Oryza sativa OJ1217B09.2 FH protein interacting protein FIP1 [B9F5K8]

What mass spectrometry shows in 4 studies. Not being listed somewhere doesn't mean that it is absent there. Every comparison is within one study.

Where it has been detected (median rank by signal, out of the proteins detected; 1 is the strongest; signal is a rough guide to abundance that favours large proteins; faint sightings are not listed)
seedling	no. 1900 of 4200 (1 study)
leaf	no. 4700 of 7700 (2 studies, 4400 to 4900)

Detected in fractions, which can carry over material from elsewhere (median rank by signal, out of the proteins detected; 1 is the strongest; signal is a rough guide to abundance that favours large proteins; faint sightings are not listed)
leaf sheath, plasma membrane	no. 520 of 1900 (1 study)